Stk35 (Serine/threonine-protein kinase 35) in Mus musculus

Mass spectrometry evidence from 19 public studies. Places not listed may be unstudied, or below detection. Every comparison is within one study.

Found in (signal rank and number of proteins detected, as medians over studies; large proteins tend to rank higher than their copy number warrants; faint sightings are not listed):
  lens fiber cells; #1400 of 2300 (1 study)
  NIH-3T3 cells; #2800 of 6800 (1 study)
  neural retina; #3200 of 6200 (2 studies, 2600 to 3800)
  round spermatids; #3500 of 7000 (1 study)
  MIN6 cells; #4100 of 8300 (1 study)
  spermatogonia; #3800 of 7300 (1 study)
  retina; #4000 of 7300 (3 studies, 3200 to 4700)
  MII oocytes; #3400 of 5200 (2 studies, 3300 to 3600)
  lung; #4800 of 9700 (1 study)
  embryonic stem cells; #4300 of 6800 (4 studies, 1400 to 5600)

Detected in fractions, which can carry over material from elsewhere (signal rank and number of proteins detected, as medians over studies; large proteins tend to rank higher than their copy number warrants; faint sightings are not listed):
  embryonic stem cells, chromatin; #870 of 7900 (1 study)

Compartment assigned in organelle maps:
  nucleus; liver

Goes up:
  CYLD-deficient vs wild-type, day 4 of reprogramming [mouse embryonic fibroblasts and early iPSC colonies during reprogramming with Yamanaka factors]: 1.7× (n=3)
  day 3 vs day 0 of reprogramming, wild-type [mouse embryonic fibroblasts and early iPSC colonies during reprogramming with Yamanaka factors]: quantified only in WT day 3 (n=3)
  early pachytene vs zygotene spermatocytes [sorted male germ cells from mouse testis]: 2× (n=3)

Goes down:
  cycloheximide (12 h) vs untreated (12 h) [cultured early preimplantation embryos of mice]: quantified only in Control 12 h (n=2)
  late 2-cell embryo vs late 1-cell embryo [mouse oocytes and preimplantation embryos]: 2.4× (n=3)
  round spermatids vs late diplotene spermatocytes [sorted male germ cells from mouse testis]: 1.8× (n=3)

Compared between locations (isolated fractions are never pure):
  outer nuclear layer vs photoreceptor segments, in control mice [Mus musculus]: 3.4× higher (n=6)